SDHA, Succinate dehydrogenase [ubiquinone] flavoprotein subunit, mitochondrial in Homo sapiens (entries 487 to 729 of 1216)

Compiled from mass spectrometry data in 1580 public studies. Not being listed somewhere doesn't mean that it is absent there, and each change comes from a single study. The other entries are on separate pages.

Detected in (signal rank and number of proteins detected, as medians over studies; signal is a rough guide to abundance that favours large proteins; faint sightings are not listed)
  NCI-H838 cells [no. 560 of 3100 (1 study)]
  MCF7 cells [no. 630 of 4000 (38 studies, middle half 430 to 850)]
  sonicate fluid [no. 520 of 2700 (1 study)]
  2-cell embryo [no. 780 of 6100 (1 study)]
  cerebral organoids [no. 740 of 5400 (9 studies, middle half 570 to 790)]
  CCRF-CEM cells [no. 610 of 3600 (1 study)]
  hepatocyte-like cells [no. 580 of 3300 (1 study)]
  intermediate monocytes [no. 650 of 4100 (1 study)]
  olfactory mucosa [no. 580 of 3300 (1 study)]
  monocyte-derived macrophages [no. 630 of 3900 (10 studies, middle half 450 to 800)]
  ACHN cells [no. 590 of 3400 (1 study)]
  monocytes [no. 550 of 2900 (4 studies, 190 to 1100)]
  1BR3-hTERT cells [no. 870 of 7400 (1 study)]
  MUTZ-3 cells [no. 660 of 4200 (1 study)]
  esophageal epithelium [no. 510 of 2500 (1 study)]
  small airway [no. 520 of 2600 (1 study)]
  Panc-1 cells [no. 740 of 5300 (9 studies, middle half 700 to 1200)]
  HFF-1 cells (Homo sapiens with Monkeypox virus) [no. 560 of 3000 (1 study)]
  midbrain organoids [no. 670 of 4400 (2 studies, 640 to 710)]
  brainstem [no. 650 of 4000 (1 study)]
  NCI-H1568 cells [no. 870 of 7200 (1 study)]
  germinal vesicle oocytes [no. 800 of 6000 (1 study)]
  iPSC-derived astrocytes [no. 850 of 6800 (4 studies, 400 to 2300)]
  NCI-H23 cells [no. 800 of 6100 (2 studies, 540 to 1100)]
  iPSC-derived neurons [no. 850 of 6800 (6 studies, 380 to 1300)]
  mitral valve [no. 560 of 3000 (1 study)]
  N/TERT keratinocytes [no. 710 of 4700 (1 study)]
  tumor-associated macrophages [no. 710 of 4700 (2 studies, 370 to 1000)]
  3D bone model [no. 600 of 3300 (1 study)]
  COR-L24 cells [no. 960 of 8500 (1 study)]
  NB1 cells [no. 960 of 8300 (2 studies, 730 to 1200)]
  monocyte-derived dendritic cells [no. 480 of 2100 (1 study)]
  UMRC-2 cells [no. 510 of 2400 (1 study)]
  cartilage chondrocytes [no. 580 of 3100 (1 study)]
  DAOY cells [no. 810 of 5900 (2 studies, 420 to 1200)]
  RERF-LC-KJ cells [no. 600 of 3300 (1 study)]
  glioblastoma [no. 620 of 3400 (8 studies, middle half 450 to 1100)]
  skeletal muscle organoids [no. 320 of 920 (1 study)]
  DU145 cells [no. 830 of 6200 (2 studies, 790 to 870)]
  HaCaT cells (Homo sapiens with Human alphaherpesvirus 1) [no. 800 of 5800 (1 study)]
  LPS141 cells [no. 960 of 8200 (1 study)]
  Ramos cells [no. 710 of 4500 (5 studies, 190 to 990)]
  cardiac microtissue [no. 610 of 3300 (1 study)]
  Calu-3 cells (Homo sapiens with Severe acute respiratory syndrome coronavirus 2) [no. 910 of 7400 (4 studies, 350 to 1600)]
  KGN cells [no. 680 of 4100 (3 studies, 550 to 780)]
  duodenum [no. 390 of 1300 (2 studies, 370 to 400)]
  AsPC-1 cells [no. 670 of 4000 (3 studies, 300 to 730)]
  SK-BR-3 cells [no. 800 of 5600 (3 studies, 280 to 1800)]
  BPH1 cells [no. 420 of 1600 (1 study)]
  H1975 cells [no. 590 of 3000 (1 study)]
  HPB-ALL cells [no. 610 of 3200 (1 study)]
  U-87 MG cells [no. 770 of 5200 (4 studies, 540 to 1400)]
  mesenchymal stem cells [no. 750 of 4800 (4 studies, 620 to 1000)]
  MOLM-13 cells [no. 750 of 4800 (4 studies, 410 to 1100)]
  hTERT-BJ-5ta fibroblasts [no. 520 of 2300 (1 study)]
  CHME3 cells [no. 670 of 3800 (1 study)]
  MOLT-4 cells [no. 810 of 5600 (2 studies, 620 to 1000)]
  HUVEC [no. 840 of 6000 (7 studies, 630 to 1400)]
  SK-OV-3 cells [no. 720 of 4400 (4 studies, 520 to 1400)]
  naive pluripotent stem cells [no. 710 of 4300 (1 study)]
  dorsolateral prefrontal cortex [no. 580 of 2800 (1 study)]
  pluripotent stem cells [no. 820 of 5600 (1 study)]
  liver microtissues [no. 400 of 1300 (1 study)]
  A549 cells (Homo sapiens with Severe acute respiratory syndrome coronavirus 2) [no. 700 of 4100 (4 studies, 590 to 860)]
  urothelial cells (Homo sapiens with BK polyomavirus) [no. 960 of 7500 (1 study)]
  HMy2.C1R cells [no. 980 of 7700 (1 study)]
  skin [no. 620 of 3100 (12 studies, middle half 580 to 920)]
  brain microvascular endothelial cells [no. 780 of 4900 (5 studies, 740 to 1800)]
  NCH82 cells [no. 570 of 2600 (1 study)]
  induced pluripotent stem cells [no. 930 of 7000 (20 studies, middle half 820 to 1200)]
  prostate cancer cells [no. 750 of 4500 (4 studies, 210 to 840)]
  epidermal keratinocytes [no. 610 of 2900 (3 studies, 470 to 1100)]
  SKOV3-IP1 cells [no. 890 of 6300 (1 study)]
  H460 cells [no. 780 of 4800 (2 studies, 630 to 920)]
  mature monocyte-derived dendritic cells [no. 700 of 3800 (1 study)]
  HCC38 cells [no. 350 of 960 (1 study)]
  CaOV3 cells [no. 810 of 5000 (1 study)]
  pancreatic islets [no. 780 of 4700 (3 studies, 320 to 840)]
  MNT-1 cells [no. 870 of 5800 (2 studies, 610 to 1100)]
  thyroid gland [no. 720 of 4000 (3 studies, 620 to 800)]
  skin fibroblasts [no. 730 of 4100 (9 studies, middle half 620 to 980)]
  urothelial cells [no. 1000 of 7500 (1 study)]
  THP-1 macrophages (Homo sapiens with Vaccinia virus) [no. 980 of 7200 (1 study)]
  U2OS cells [no. 800 of 4800 (20 studies, middle half 580 to 940)]
  NCI-H1650 cells [no. 670 of 3300 (1 study)]
  embryonic stem cells [no. 970 of 7100 (6 studies, 700 to 2100)]
  CD8+ T cells [no. 560 of 2400 (4 studies, 240 to 940)]
  A1847 cells [no. 760 of 4400 (1 study)]
  hTERT RPE-1 cells [no. 980 of 7100 (3 studies, 800 to 1700)]
  MOLT-16 cells [no. 670 of 3400 (1 study)]
  iPSC-derived neuronal cells [no. 1000 of 7600 (1 study)]
  bone marrow mesenchymal stromal cells [no. 810 of 4800 (2 studies, 800 to 820)]
  cancer-associated fibroblasts [no. 960 of 6700 (2 studies, 860 to 1100)]
  vertebra [no. 880 of 5700 (1 study)]
  trophoblast stem cells [no. 840 of 5200 (2 studies, 530 to 1200)]
  carotid artery [no. 540 of 2200 (1 study)]
  H9 embryonic stem cells [no. 790 of 4600 (1 study)]
  HaCaT cells [no. 670 of 3200 (8 studies, middle half 550 to 800)]
  exocrine pancreas parenchyma [no. 580 of 2500 (1 study)]
  esophagus [no. 620 of 2800 (6 studies, 290 to 910)]
  OV81.2 cells [no. 1000 of 7200 (1 study)]
  neural stem cells [no. 1100 of 8400 (2 studies, 950 to 1200)]
  testicular peritubular cells [no. 600 of 2600 (2 studies, 580 to 620)]
  uterosacral ligament [no. 350 of 870 (1 study)]
  intracellular in epithelial cells (Pseudomonas aeruginosa with Homo sapiens) [no. 770 of 4200 (1 study)]
  lung [no. 680 of 3200 (10 studies, middle half 370 to 810)]
  coronary artery [no. 360 of 880 (1 study)]
  RPTEC/TERT1 cells [no. 690 of 3300 (2 studies, 590 to 800)]
  HMC3 cells [no. 1100 of 8100 (2 studies, 450 to 1700)]
  dental pulp stem cells [no. 790 of 4400 (1 study)]
  THP-1 cells (Homo sapiens with Mycobacterium marinum) [no. 660 of 3100 (1 study)]
  WI-38 cells [no. 600 of 2500 (1 study)]
  SiHa cells [no. 460 of 1400 (1 study)]
  T47D cells [no. 790 of 4300 (8 studies, middle half 640 to 1000)]
  786-O cells [no. 530 of 1900 (2 studies, 390 to 660)]
  T2 cells [no. 830 of 4700 (1 study)]
  pleura [no. 910 of 5500 (1 study)]
  foreskin fibroblasts [no. 670 of 3000 (3 studies, 580 to 880)]
  endothelial cells [no. 810 of 4300 (1 study)]
  Tig120 fibroblasts [no. 720 of 3500 (1 study)]
  Huh1 cells [no. 940 of 5900 (2 studies, 540 to 1300)]
  iPSC-derived cortical neurons [no. 920 of 5500 (2 studies, 730 to 1100)]
  prostate [no. 630 of 2500 (3 studies, 450 to 1400)]
  HGEK-16 gingival keratinocytes (Homo sapiens with Aggregatibacter actinomycetemcomitans) [no. 720 of 3300 (1 study)]
  SH-SY5Y cells [no. 1100 of 7100 (15 studies, middle half 820 to 1300)]
  iPS cells [no. 730 of 3400 (5 studies, 700 to 1800)]
  glomerulus [no. 540 of 1800 (4 studies, 180 to 800)]
  cerebellar cortex [no. 490 of 1500 (1 study)]
  SNU-387 cells [no. 1000 of 6300 (2 studies, 310 to 1700)]
  mammary xenograft tumor (Homo sapiens with Mus musculus) [no. 1100 of 8100 (1 study)]
  MKN cells [no. 600 of 2200 (1 study)]
  low-density neutrophils [no. 720 of 3200 (1 study)]
  organotypic epidermis [no. 1000 of 6700 (1 study)]
  mesangial cells [no. 1100 of 6800 (1 study)]
  adipose-derived stem cells [no. 710 of 3100 (1 study)]
  RKO cells [no. 960 of 5600 (8 studies, middle half 840 to 1000)]
  HFF-1 cells [no. 880 of 4700 (4 studies, 570 to 1300)]
  SW48 cells [no. 750 of 3400 (1 study)]
  JSQ-3 cells [no. 740 of 3300 (1 study)]
  SEM cells [no. 1200 of 8100 (1 study)]
  rectal cancer [no. 820 of 4000 (1 study)]
  cultured breast cell line [no. 1100 of 6900 (1 study)]
  differentiated neurons [no. 740 of 3200 (1 study)]
  medulloblastoma tumor [no. 1200 of 8300 (1 study)]
  SK-N-SH cells (Homo sapiens with Severe acute respiratory syndrome coronavirus 2) [no. 890 of 4600 (1 study)]
  HSC-6 cells [no. 740 of 3200 (1 study)]
  CFPAC-1 cells [no. 610 of 2200 (2 studies, 560 to 660)]
  iPSC-derived skeletal muscle cells [no. 450 of 1200 (1 study)]
  JJN-3 cells [no. 1200 of 8400 (1 study)]
  colon cancer cells [no. 1000 of 6100 (1 study)]
  stem cell-derived cerebral organoids [no. 980 of 5600 (1 study)]
  dermal fibroblasts [no. 990 of 5700 (9 studies, middle half 880 to 1100)]
  SK-N-BE(2)-C cells [no. 900 of 4700 (1 study)]
  Caki-2 cells [no. 760 of 3300 (1 study)]
  IMR-90 cells [no. 1100 of 7500 (1 study)]
  H1944 cells [no. 690 of 2700 (1 study)]
  brainstem organoids [no. 730 of 3000 (1 study)]
  KM12L4a cells [no. 1000 of 5600 (1 study)]
  platelets [no. 750 of 3100 (7 studies, 580 to 1600)]
  iPSC-derived midbrain dopaminergic neurons [no. 1100 of 6800 (2 studies, 1100 to 1200)]
  pancreatic cancer cell lines [no. 800 of 3500 (1 study)]
  DLD-1 cells [no. 870 of 4200 (8 studies, middle half 780 to 1100)]
  AC16 cells [no. 1100 of 6500 (2 studies, 540 to 1600)]
  glioma stem cells [no. 1100 of 7000 (3 studies, 1000 to 1300)]
  BT-474 cells [no. 1000 of 5800 (4 studies, 910 to 1300)]
  C1R cells [no. 640 of 2200 (1 study)]
  skull bone marrow [no. 890 of 4300 (1 study)]
  OVSAHO cells [no. 960 of 5000 (1 study)]
  HGEK-16 gingival keratinocytes (Homo sapiens with Aggregatibacter aphrophilus with Aggregatibacter actinomycetemcomitans) [no. 780 of 3300 (1 study)]
  MO3.13 cells [no. 600 of 2000 (3 studies, 410 to 990)]
  cytotrophoblast progenitor cells [no. 740 of 2900 (1 study)]
  iPSC-derived podocytes [no. 800 of 3400 (1 study)]
  HGEK-16 gingival keratinocytes (Homo sapiens with Aggregatibacter aphrophilus) [no. 790 of 3300 (1 study)]
  dental pulp [no. 410 of 870 (1 study)]
  aortic endothelial cells [no. 1100 of 6100 (2 studies, 840 to 1300)]
  fibroblasts [no. 1000 of 5700 (6 studies, 530 to 1600)]
  RPE1 cells [no. 850 of 3800 (4 studies, 700 to 990)]
  induced neurons [no. 1100 of 5900 (5 studies, 590 to 2600)]
  embryoid bodies [no. 1200 of 7200 (1 study)]
  femoral artery [no. 840 of 3600 (1 study)]
  HFE cells [no. 570 of 1700 (1 study)]
  trophectoderm-like cells [no. 1300 of 8600 (1 study)]
  NBL-S cells [no. 870 of 3900 (1 study)]
  articular chondrocytes [no. 1200 of 7200 (1 study)]
  brain endothelial cells [no. 1300 of 8500 (1 study)]
  SK-MEL-2 cells [no. 1300 of 8000 (1 study)]
  PL45 cells [no. 700 of 2500 (1 study)]
  OE19 cells [no. 800 of 3200 (1 study)]
  ABC-1 cells [no. 810 of 3300 (1 study)]
  blastocyst [no. 1100 of 5800 (1 study)]
  amnion [no. 650 of 2100 (1 study)]
  cholangiocytes [no. 1200 of 7500 (1 study)]
  coronary artery endothelial cells [no. 880 of 3900 (4 studies, 350 to 1100)]
  oral squamous cell carcinoma [no. 960 of 4600 (1 study)]
  IGROV1 cells [no. 1000 of 5200 (1 study)]
  ERα-CALUX cells [no. 980 of 4700 (1 study)]
  mammary epithelial and breast cancer cell lines [no. 930 of 4300 (1 study)]
  aortic valve [no. 880 of 3800 (1 study)]
  skin organoid epidermis [no. 1200 of 7100 (1 study)]
  prostate tumor xenograft [no. 560 of 1500 (1 study)]
  white matter [no. 640 of 2000 (6 studies, 270 to 970)]
  RPMI-8226 cells [no. 1000 of 4900 (3 studies, 480 to 1400)]
  HGEK-16 gingival keratinocytes [no. 800 of 3100 (1 study)]
  umbilical vein endothelial cells [no. 940 of 4100 (6 studies, 430 to 1600)]
  CHLA-266 cells [no. 770 of 2700 (1 study)]
  BT40 cells [no. 1000 of 4600 (1 study)]
  A2780 cells [no. 1200 of 6100 (4 studies, 800 to 1200)]
  neural stem cell spheroids [no. 770 of 2600 (1 study)]
  appendix [no. 670 of 2000 (1 study)]
  intestine [no. 720 of 2400 (2 studies, 570 to 880)]
  skin-derived mast cells [no. 950 of 4100 (1 study)]
  ARPE-19 cells [no. 1200 of 6600 (2 studies, 900 to 1500)]
  neurons [no. 1100 of 5800 (1 study)]
  A375 cells [no. 1200 of 5900 (14 studies, middle half 890 to 1500)]
  stem cell-derived islets [no. 1000 of 4700 (1 study)]
  olfactory neuroepithelial cells [no. 810 of 2900 (1 study)]
  HMEC-1 cells [no. 870 of 3300 (1 study)]
  BeWo b30 cells [no. 960 of 4000 (1 study)]
  KURAMOCHI cells [no. 1100 of 5100 (1 study)]
  ACH-3P cells [no. 770 of 2600 (1 study)]
  kidney organoids [no. 940 of 3800 (2 studies, 910 to 970)]
  bile [no. 690 of 2000 (2 studies, 240 to 1100)]
  intervertebral disc [no. 570 of 1400 (1 study)]
  brain parenchyma [no. 360 of 570 (1 study)]
  kidney endothelial cells [no. 1400 of 8500 (1 study)]
  chorionic villi [no. 520 of 1100 (2 studies, 430 to 620)]
  macrophages [no. 930 of 3600 (2 studies, 320 to 1500)]
  lung endothelial cells [no. 1400 of 8500 (1 study)]
  tonsil [no. 930 of 3600 (2 studies, 920 to 940)]
  bone marrow mesenchymal progenitor cells [no. 920 of 3500 (1 study)]
  thyroid [no. 690 of 1900 (3 studies, 340 to 970)]
  neuroepithelial stem cells [no. 890 of 3200 (1 study)]
  BEAS-2B cells [no. 790 of 2500 (3 studies, 580 to 1100)]
  hepatic progenitor cells [no. 920 of 3400 (1 study)]
  HFFF-TERT fibroblasts (Homo sapiens with human cytomegalovirus) [no. 1200 of 5800 (1 study)]
  THP-1 macrophages [no. 1100 of 4800 (9 studies, middle half 780 to 1200)]
  HD-MB03 cells [no. 1000 of 4300 (2 studies, 980 to 1100)]
  thrombus [no. 670 of 1800 (2 studies, 360 to 980)]
  circulating osteoprogenitor cells [no. 850 of 2900 (1 study)]
  astrocytes [no. 1000 of 4000 (3 studies, 450 to 1100)]
  AC16 cells (Homo sapiens with Severe acute respiratory syndrome coronavirus 2) [no. 1100 of 4400 (1 study)]
  RCC4 cells [no. 1300 of 6300 (1 study)]
  BJ-5ta cells [no. 1300 of 6400 (1 study)]